Title: camk2g2, calcium/calmodulin-dependent protein kinase, Danio rerio

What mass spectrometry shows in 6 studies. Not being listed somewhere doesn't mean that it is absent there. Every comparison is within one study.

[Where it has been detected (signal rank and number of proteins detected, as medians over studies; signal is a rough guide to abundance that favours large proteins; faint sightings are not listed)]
* tectum and habenula: no. 340 of 720 (1 study)
* medulla oblongata: no. 310 of 580 (1 study)
* larval trunk: no. 1100 of 5700 (1 study)
* larva: no. 1600 of 3700 (2 studies, 760 to 2400)
* embryo: no. 3200 of 7700 (1 study)
* atrium: no. 2900 of 5300 (1 study)
* ventricle: no. 3100 of 5000 (1 study)